# MFP Peroxisomal fatty acid beta-oxidation multifunctional protein in Oryza sativa [Q8W1L6]

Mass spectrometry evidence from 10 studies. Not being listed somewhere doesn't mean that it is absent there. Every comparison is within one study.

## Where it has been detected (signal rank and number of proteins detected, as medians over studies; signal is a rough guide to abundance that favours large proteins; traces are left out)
leaf (Oryza sativa with Magnaporthe oryzae) | rank 110 of 2300 (1 study)
anther | rank 150 of 1700 (1 study)
seed | rank 300 of 6000 (1 study)
seedling | rank 250 of 4200 (1 study)
shoot | rank 290 of 4300 (1 study)
cultured cells | rank 210 of 1900 (1 study)
leaf | rank 410 of 6200 (5 studies, 210 to 560)
shoot (Oryza sativa with Rhizoctonia solani) | rank 350 of 4300 (1 study)

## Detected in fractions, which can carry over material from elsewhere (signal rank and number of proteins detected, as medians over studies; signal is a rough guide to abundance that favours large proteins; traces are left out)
mature grain, starch granules | rank 340 of 1200 (1 study)